**LOC123078745 – Ribokinase in Triticum aestivum**

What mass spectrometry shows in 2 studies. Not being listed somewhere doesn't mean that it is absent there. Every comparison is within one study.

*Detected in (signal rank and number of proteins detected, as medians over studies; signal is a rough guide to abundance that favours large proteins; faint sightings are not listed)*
wheat flour  no. 630 of 1900 (1 study)
root  no. 1300 of 6100 (1 study)
sourdough (microbial community with Triticum aestivum)  no. 970 of 2500 (1 study)